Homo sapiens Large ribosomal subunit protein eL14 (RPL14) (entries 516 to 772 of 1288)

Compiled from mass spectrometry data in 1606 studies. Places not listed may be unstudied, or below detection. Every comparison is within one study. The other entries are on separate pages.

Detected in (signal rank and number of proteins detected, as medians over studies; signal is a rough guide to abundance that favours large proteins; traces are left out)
HCC38 cells  rank 250 of 960 (1 study)
hTERT-BJ-5ta fibroblasts  rank 390 of 2300 (1 study)
gingiva  rank 310 of 1400 (1 study)
MEL202 R625G-DEG cells  rank 730 of 7900 (1 study)
bronchoalveolar lavage fluid  rank 560 of 4600 (1 study)
SW1463 cells  rank 760 of 8600 (1 study)
keratinocytes  rank 530 of 4100 (6 studies, 150 to 880)
ERα-CALUX cells  rank 570 of 4700 (1 study)
cortical plate  rank 420 of 2600 (1 study)
SCC13 cells  rank 550 of 4400 (1 study)
LNCaP-abl cells  rank 360 of 1900 (1 study)
pancreatic ductal adenocarcinoma xenograft (Homo sapiens with Mus musculus)  rank 440 of 2800 (1 study)
SW480 and SW620 cells  rank 510 of 3700 (1 study)
monocyte-derived mature dendritic cells (Homo sapiens with Human alphaherpesvirus 2)  rank 520 of 3900 (1 study)
HGEK-16 gingival keratinocytes (Homo sapiens with Aggregatibacter aphrophilus)  rank 480 of 3300 (1 study)
U2OS cells  rank 580 of 4800 (20 studies, middle half 260 to 980)
thymus  rank 470 of 3100 (1 study)
EBC-1 cells  rank 710 of 7100 (1 study)
Panc 10.05 cells  rank 630 of 5500 (1 study)
astrocytes  rank 540 of 4000 (3 studies, 98 to 590)
NUGC cells  rank 400 of 2200 (1 study)
iPSC-derived macrophages  rank 580 of 4500 (4 studies, 230 to 1700)
esophagus  rank 450 of 2800 (6 studies, 260 to 860)
3D bone model  rank 500 of 3300 (1 study)
HFFF-TERT fibroblasts (Homo sapiens with human cytomegalovirus)  rank 660 of 5800 (1 study)
CD34+ bone marrow cells  rank 560 of 4100 (1 study)
arterial media  rank 220 of 670 (1 study)
pancreatic β-like cell spheroids  rank 420 of 2400 (1 study)
SNU-C5 cells (Homo sapiens with Escherichia coli)  rank 840 of 9100 (1 study)
exocrine pancreas parenchyma  rank 440 of 2500 (1 study)
menstrual blood-derived mesenchymal stem cells  rank 320 of 1300 (1 study)
Caco-2 cells (Homo sapiens with Severe acute respiratory syndrome coronavirus 2)  rank 630 of 5100 (4 studies, 250 to 940)
cortical neurons  rank 410 of 2200 (1 study)
OMM2.3 cells  rank 510 of 3300 (1 study)
hepatocyte spheroids  rank 500 of 3200 (3 studies, 440 to 670)
glioblastoma cells  rank 530 of 3600 (7 studies, 240 to 1200)
colorectal adenoma  rank 640 of 5200 (2 studies, 340 to 940)
pancreatic tumor epithelium  rank 500 of 3200 (1 study)
astrocytes (Homo sapiens with Severe acute respiratory syndrome coronavirus 2)  rank 670 of 5600 (1 study)
chorionic villi  rank 310 of 1100 (2 studies, 300 to 320)
CD8+ T cell clones  rank 480 of 2800 (1 study)
ovarian carcinoma  rank 600 of 4400 (1 study)
ovarian clear cell carcinoma cells  rank 710 of 6100 (1 study)
substantia nigra  rank 630 of 4800 (3 studies, 560 to 1100)
HFFF-TERT fibroblasts (Homo sapiens with Vaccinia virus)  rank 760 of 6900 (2 studies, 350 to 1200)
WPMY-1 cells  rank 500 of 3100 (1 study)
HFFF-TERT fibroblasts  rank 760 of 6900 (2 studies, 330 to 1200)
HFFF-TERT fibroblasts (Homo sapiens with Human betaherpesvirus 5)  rank 770 of 7000 (2 studies, 470 to 1100)
BPH1 cells  rank 360 of 1600 (1 study)
SET-2 cells  rank 710 of 5900 (1 study)
LM3 cells  rank 670 of 5300 (1 study)
brown adipocytes  rank 510 of 3100 (1 study)
trophoblast stem cells  rank 670 of 5200 (2 studies, 110 to 1200)
perirhinal cortex  rank 650 of 4900 (1 study)
peripheral blood leukocytes  rank 590 of 4100 (1 study)
QH cells  rank 550 of 3500 (1 study)
brainstem  rank 590 of 4000 (1 study)
lymph node  rank 420 of 2000 (1 study)
thoracic aorta  rank 780 of 6800 (1 study)
placental villi  rank 530 of 3200 (1 study)
gingival epithelial cells  rank 320 of 1100 (1 study)
stem cell-derived cardiomyocyte aggregates  rank 590 of 4000 (1 study)
monocytes  rank 510 of 2900 (4 studies, 290 to 1100)
skin  rank 510 of 2900 (13 studies, middle half 320 to 1000)
craniopharyngioma  rank 570 of 3600 (1 study)
meibomian gland carcinoma cells  rank 580 of 3800 (1 study)
HEK293T cells (Homo sapiens with Severe acute respiratory syndrome coronavirus 2)  rank 690 of 5200 (1 study)
colorectal tumor  rank 610 of 4000 (5 studies, 73 to 1100)
honeycomb cyst airway  rank 570 of 3500 (1 study)
monocyte-derived macrophages  rank 630 of 4300 (9 studies, middle half 350 to 880)
Purkinje cells  rank 560 of 3400 (1 study)
SW48 cells  rank 560 of 3400 (1 study)
SK-OV-3 cells  rank 570 of 3400 (6 studies, 250 to 1500)
Huh7 cells (Homo sapiens with MERS coronavirus)  rank 800 of 6900 (1 study)
astrocytes (Homo sapiens with Human immunodeficiency virus 1 with Severe acute respiratory syndrome coronavirus 2)  rank 730 of 5600 (1 study)
jejunal enterocytes  rank 770 of 6200 (1 study)
memory T cells  rank 740 of 5500 (1 study)
sensorimotor cortex  rank 560 of 3200 (1 study)
MAST109 cells  rank 930 of 8700 (1 study)
bone marrow plasma cells  rank 700 of 4900 (2 studies, 180 to 1200)
SNU-C5 cells  rank 890 of 8000 (1 study)
epidermis  rank 380 of 1400 (4 studies, 260 to 400)
anus  rank 510 of 2600 (1 study)
pluripotent stem cell-derived neurons  rank 650 of 4100 (1 study)
differentiated SH-SY5Y cells  rank 370 of 1300 (1 study)
gastric tumor tissue immune cells  rank 410 of 1600 (1 study)
LOUCY cells  rank 620 of 3600 (1 study)
terminal ileum  rank 400 of 1500 (1 study)
frontal cortex  rank 740 of 5300 (2 studies, 620 to 860)
kidney tubules  rank 720 of 5000 (1 study)
endometrial stromal cells  rank 370 of 1300 (1 study)
middle temporal gyrus  rank 590 of 3200 (1 study)
BT-549 cells  rank 790 of 5900 (4 studies, 210 to 2800)
RERF-LC-KJ cells  rank 590 of 3300 (1 study)
CHP-212 cells  rank 460 of 1900 (1 study)
fibroblastic foci  rank 470 of 2000 (2 studies, 200 to 740)
786-O cells  rank 420 of 1600 (3 studies, 70 to 960)
frontal lobe  rank 570 of 3000 (1 study)
right atrium  rank 770 of 5200 (2 studies, 610 to 930)
Expi293F cells  rank 620 of 3400 (1 study)
EA.hy926 cells  rank 950 of 7900 (2 studies, 840 to 1100)
T-ALL cells  rank 750 of 4800 (2 studies, 400 to 1100)
SK-N-SH cells (Homo sapiens with Severe acute respiratory syndrome coronavirus 2)  rank 740 of 4600 (1 study)
KARPAS-45 cells  rank 630 of 3400 (1 study)
endothelial cells  rank 560 of 2700 (2 studies, 140 to 990)
heart  rank 580 of 2800 (5 studies, 350 to 680)
neuroblastoma cells  rank 530 of 2300 (2 studies, 520 to 540)
fibroblasts (Homo sapiens with Human betaherpesvirus 5)  rank 920 of 6900 (1 study)
ACH-3P cells  rank 570 of 2600 (1 study)
bone marrow stromal stem cells  rank 680 of 3700 (1 study)
oral squamous cell carcinoma tissue  rank 460 of 1700 (1 study)
colon mucosa  rank 690 of 3700 (4 studies, 510 to 1100)
coronary artery endothelial cells  rank 710 of 3900 (4 studies, 190 to 1200)
UPMM3 cells  rank 650 of 3200 (1 study)
proximal tubular epithelial cells  rank 910 of 6400 (1 study)
hippocampal graft (Homo sapiens with Mus musculus)  rank 1000 of 7600 (1 study)
RMG-1 cells  rank 580 of 2500 (1 study)
SUIT-2 cells  rank 550 of 2300 (2 studies, 540 to 560)
THP-1 macrophages (Homo sapiens with Vaccinia virus)  rank 980 of 7200 (1 study)
PeTa cells  rank 700 of 3700 (1 study)
lung fibroblasts on scaffold  rank 230 of 390 (1 study)
C-28/I2 cells  rank 720 of 3800 (1 study)
HLE-B3 cells  rank 800 of 4600 (1 study)
SiHa cells (Homo sapiens with Human papillomavirus type 16)  rank 740 of 3900 (1 study)
LN-229 cells  rank 520 of 2000 (2 studies, 250 to 800)
olfactory mucosa  rank 680 of 3300 (1 study)
intestine  rank 580 of 2400 (2 studies, 220 to 930)
MOLT-4 cells  rank 890 of 5600 (2 studies, 650 to 1100)
macrophages  rank 720 of 3600 (2 studies, 200 to 1200)
dermis  rank 500 of 1800 (2 studies, 480 to 530)
colorectal cancer organoids  rank 950 of 6300 (2 studies, 470 to 1400)
RPTEC/TERT1 cells  rank 700 of 3300 (2 studies, 580 to 810)
BT-474 cells  rank 920 of 5800 (4 studies, 230 to 1700)
breast  rank 570 of 2300 (6 studies, 360 to 1200)
monocyte-derived dendritic cells  rank 560 of 2100 (1 study)
seminal vesicle  rank 520 of 1800 (1 study)
BT-20 cells  rank 950 of 6000 (2 studies, 210 to 1700)
medulla oblongata  rank 660 of 2900 (1 study)
bladder cancer cell lines  rank 850 of 4900 (1 study)
lung  rank 690 of 3200 (10 studies, middle half 520 to 840)
vertebral bone  rank 230 of 360 (1 study)
ARPE-19 cells  rank 1000 of 6600 (2 studies, 370 to 1600)
umbilical cord blood  rank 570 of 2200 (1 study)
cartilage chondrocytes  rank 680 of 3100 (1 study)
cancer cell lines  rank 1000 of 6900 (2 studies, 910 to 1200)
thyroid  rank 550 of 1900 (3 studies, 350 to 570)
RD cells (Homo sapiens with Enterovirus A71)  rank 640 of 2600 (1 study)
entorhinal cortex  rank 870 of 4800 (1 study)
pheochromocytoma cells  rank 760 of 3600 (1 study)
Hs 766T cells  rank 620 of 2400 (2 studies, 580 to 660)
placental villi (Homo sapiens with Zika virus)  rank 720 of 3200 (1 study)
paraganglioma  rank 750 of 3500 (1 study)
skeletal muscle myotubes  rank 740 of 3400 (2 studies, 230 to 1300)
stem cell-derived cerebral organoids  rank 950 of 5600 (1 study)
HFE cells  rank 520 of 1700 (1 study)
Capan-2 cells  rank 630 of 2400 (3 studies, 550 to 740)
placenta  rank 570 of 2000 (2 studies, 540 to 610)
AC16 cells (Homo sapiens with Severe acute respiratory syndrome coronavirus 2)  rank 850 of 4400 (1 study)
endometrial organoids  rank 420 of 1100 (1 study)
high-grade glioma  rank 760 of 3500 (2 studies, 670 to 850)
1BR3-hTERT cells  rank 1100 of 7400 (1 study)
intestinal epithelial cell monolayers  rank 970 of 5500 (1 study)
SaOS-2 cells  rank 960 of 5400 (2 studies, 360 to 1600)
PL45 cells  rank 660 of 2500 (1 study)
low-grade serous ovarian cancer cells  rank 780 of 3400 (1 study)
white matter  rank 810 of 3600 (3 studies, 790 to 2100)
ALL-SIL cells  rank 770 of 3300 (1 study)
pancreatic tumor  rank 960 of 5100 (4 studies, 780 to 1400)
coronary artery smooth muscle cells  rank 830 of 3800 (1 study)
visceral adipose tissue  rank 660 of 2400 (2 studies, 600 to 720)
left atrium  rank 990 of 5300 (1 study)
tumor-associated macrophages  rank 930 of 4700 (2 studies, 330 to 1500)
iPS cells  rank 790 of 3400 (5 studies, 59 to 1500)
MDA-MB-468 cells  rank 1000 of 5600 (5 studies, 470 to 1300)
WaGa cells (Homo sapiens with Merkel cell polyomavirus)  rank 900 of 4200 (1 study)
femoral artery  rank 840 of 3600 (1 study)
GSC456 glioblastoma stem cells  rank 1200 of 7000 (1 study)
right atrial appendage  rank 880 of 3900 (1 study)
cerebral cortex  rank 950 of 4600 (6 studies, 420 to 1900)
sperm  rank 720 of 2600 (7 studies, 200 to 1500)
gastric tumor tissue  rank 540 of 1500 (1 study)
3D intestinal model  rank 460 of 1100 (1 study)
skin mast cells  rank 770 of 2900 (1 study)
gingival crevicular fluid (Homo sapiens with microbial community)  rank 710 of 2500 (1 study)
MDA-MB-231-LM2 cells  rank 1100 of 5600 (1 study)
SNU-423 cells  rank 1200 of 6600 (1 study)
parietal cortex  rank 870 of 3700 (1 study)
sonicate fluid  rank 750 of 2700 (1 study)
small airway  rank 740 of 2600 (1 study)
glomerulus  rank 620 of 1800 (4 studies, 160 to 1100)
DKFZ-BT40 cells  rank 1100 of 5600 (1 study)
iPSC-derived neuronal cells  rank 1300 of 7600 (1 study)
adipocytes  rank 880 of 3700 (2 studies, 510 to 1300)
epithelium overlying fibroblastic foci  rank 730 of 2500 (1 study)
HK-2 cells (Homo sapiens with Severe acute respiratory syndrome coronavirus 2)  rank 970 of 4300 (1 study)
NALM-6 cells  rank 1300 of 8100 (1 study)
occipital cortex  rank 920 of 3800 (1 study)
olfactory bulb  rank 870 of 3300 (1 study)
metastatic tumor  rank 680 of 2100 (1 study)
SW1990 cells  rank 1300 of 7000 (1 study)
carotid atherosclerotic plaque  rank 830 of 3000 (2 studies, 570 to 1100)
3D intestinal model (Homo sapiens with Entamoeba histolytica)  rank 530 of 1200 (1 study)
prostate  rank 760 of 2500 (4 studies, 320 to 1000)
NCI-H1568 cells  rank 1300 of 7200 (1 study)
ABC-1 cells  rank 870 of 3300 (1 study)
iPSC-derived neural cells  rank 1400 of 8300 (1 study)
brain  rank 1000 of 4500 (4 studies, 930 to 1100)
A549-hACE2 cells  rank 1200 of 6700 (1 study)
SK-BR-3 cells  rank 1100 of 5600 (3 studies, 180 to 1200)
A549-hACE2 cells (Homo sapiens with Severe acute respiratory syndrome coronavirus 2)  rank 1200 of 6700 (1 study)
iPSC-derived cortical neurons  rank 1100 of 5500 (2 studies, 140 to 2100)
urinary bladder  rank 850 of 3100 (2 studies, 800 to 890)
Hep3B2.1-7 cells  rank 1200 of 6600 (1 study)
muscle-tendon tissue  rank 840 of 3000 (1 study)
T2 cells  rank 1100 of 4700 (1 study)
prostate tumor xenograft  rank 600 of 1500 (1 study)
pancreatic cancer cell lines  rank 910 of 3500 (1 study)
92-1 cells  rank 840 of 2900 (1 study)
pancreatic tumor stroma  rank 680 of 1900 (1 study)
BxPC-3 cells  rank 900 of 3300 (3 studies, 900 to 1100)
peripheral blood mononuclear cells  rank 1200 of 5700 (4 studies, 220 to 2800)
UM-UC-3 cells  rank 1000 of 4100 (2 studies, 270 to 1700)
gastric tumor stroma  rank 620 of 1500 (1 study)
skin-derived mast cells  rank 1000 of 4100 (1 study)
SNU-475 cells  rank 500 of 1000 (1 study)
Mast97 cells  rank 1500 of 8700 (1 study)
interventricular septum  rank 1200 of 5400 (1 study)
prostate tumor orthograft (Homo sapiens with Mus musculus)  rank 860 of 3000 (1 study)
CD4+ CAR-T cells  rank 1100 of 5100 (1 study)
CA1 region of hippocampus  rank 1200 of 5300 (1 study)
hepatic progenitor cells  rank 930 of 3400 (1 study)
kidney cortex  rank 900 of 3100 (3 studies, 53 to 1000)
trigeminal ganglion  rank 770 of 2300 (1 study)
MDA-MB-436 cells  rank 650 of 1600 (1 study)
KMS-34 cells  rank 1100 of 4700 (1 study)
subcutaneous adipose tissue  rank 1000 of 3900 (3 studies, 650 to 1100)
BeWo b30 cells  rank 1000 of 4000 (1 study)
chronic lymphocytic leukemia cells  rank 1000 of 4000 (2 studies, 190 to 1900)
RC-K8 cells  rank 1400 of 7800 (1 study)
CFPAC-1 cells  rank 760 of 2200 (2 studies, 750 to 780)
aortic valve  rank 1000 of 3800 (1 study)
medial ganglionic eminence  rank 460 of 760 (1 study)
retina  rank 1100 of 4100 (2 studies, 690 to 1400)
follicular fluid  rank 520 of 980 (1 study)
midbrain organoids  rank 1300 of 6300 (1 study)
heart left ventricle  rank 1100 of 4300 (4 studies, 340 to 1400)
myospheres  rank 840 of 2500 (1 study)
B cells  rank 910 of 2900 (3 studies, 430 to 1700)
blood neutrophils  rank 1100 of 4000 (7 studies, 470 to 1900)
adipose tissue mast cells  rank 930 of 3000 (1 study)
breast cell lines  rank 830 of 2300 (1 study)
glomeruli  rank 1100 of 3800 (2 studies, 860 to 1300)
upper respiratory tract swabs (Homo sapiens with Severe acute respiratory syndrome coronavirus 2)  rank 600 of 1200 (1 study)
kidney tubular epithelial cells  rank 1700 of 9200 (1 study)
glioblastoma tumor  rank 970 of 3100 (1 study)
naive pluripotent stem cells  rank 1100 of 4300 (1 study)
ocular surface  rank 720 of 1600 (1 study)